Pyruvate dehydrogenase E1 component subunit alpha, testis-specific form, mitochondrial (Pdha2), Mus musculus

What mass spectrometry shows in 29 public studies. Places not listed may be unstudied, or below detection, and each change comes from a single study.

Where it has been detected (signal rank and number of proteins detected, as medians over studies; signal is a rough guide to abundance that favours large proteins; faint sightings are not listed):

* sperm; #31 of 4200 (3 studies, 28 to 38)
* round spermatids; #85 of 6100 (2 studies, 73 to 97)
* testis; #110 of 4800 (10 studies, middle half 74 to 190)
* left ventricle; #870 of 3400 (2 studies, 680 to 1100)
* right ventricle; #1000 of 3500 (2 studies, 780 to 1300)
* spermatogonia; #1700 of 5900 (2 studies, 1200 to 2300)
* spermatocytes; #2300 of 7000 (1 study)
* late 1-cell embryo; #2400 of 5200 (2 studies, 2300 to 2500)
* thalamus; #3100 of 8800 (1 study)
* late 2-cell embryo; #2700 of 5200 (2 studies, 2500 to 2800)
* mini-oocytes; #3500 of 6000 (1 study)
* heart left ventricle; #3300 of 5100 (1 study)
* MII oocytes; #3500 of 5200 (2 studies)
* embryonic stem cells; #4800 of 7200 (1 study)

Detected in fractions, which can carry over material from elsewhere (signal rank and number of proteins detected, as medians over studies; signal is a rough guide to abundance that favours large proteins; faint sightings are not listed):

* testis, 80S ribosomes; #57 of 1400 (1 study)
* pachytene/diplotene/diakinesis spermatocytes, chromatin; #100 of 2000 (1 study)

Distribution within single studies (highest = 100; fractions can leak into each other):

* 8-cell embryo 100, late 1-cell embryo 89, late 2-cell embryo 81, 4-cell embryo 73, down to MII oocytes 37

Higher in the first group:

* late 1-cell embryo vs MII oocyte [mouse oocytes and preimplantation embryos]: 2.3x (n=3)
* IMT vs vehicle, both on a chow diet [liver tissue of adult male C57BL/6N mice on a chow diet]: 1.7x (n=3)
* IMT vs vehicle, both on a high-fat diet [liver tissue of adult male C57BL/6N mice on a high-fat diet]: 1.6x (n=3)
* IMT vs vehicle, both on a chow diet [ultrapure mitochondria isolated from liver of adult male C57BL/6N mice on a chow diet]: 1.6x (n=3)
* 4F mini-oocytes (day 21) vs in vivo fully grown oocytes [oocyte-like cells (mini-oocytes) induced in culture from mouse embryonic stem cells vs fully grown oocytes collected from ovaries of mice]: 4.6x (n=3)
* 8F mini-oocytes (day 21) vs in vivo fully grown oocytes [oocyte-like cells (mini-oocytes) induced in culture from mouse embryonic stem cells vs fully grown oocytes collected from ovaries of mice]: 3.6x (n=3)
* zygotene vs leptotene spermatocytes [sorted male germ cells from mouse testis]: 2.1x (n=3)
* early pachytene vs zygotene spermatocytes [sorted male germ cells from mouse testis]: 3.6x (n=3)

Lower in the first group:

* morula vs 8-cell embryo [mouse oocytes and preimplantation embryos]: 2.1x (n=3)
* Tmem232 knockout vs wild type [sperm from the cauda epididymis of 8-week-old male mice]: 2.3x (n=3)
* human aromatase overexpression (AROM+) vs wild type [testis of 11-month-old male mice]: 2.7x (n=3)
* Mov10l1 conditional knockout vs littermate control [testes of adult mice]: 1.8x (n=5)
* NHWD870 (4 mg/kg, 3 weeks) vs untreated [testis of six-week-old male C57 mice]: 1.5x (n=3)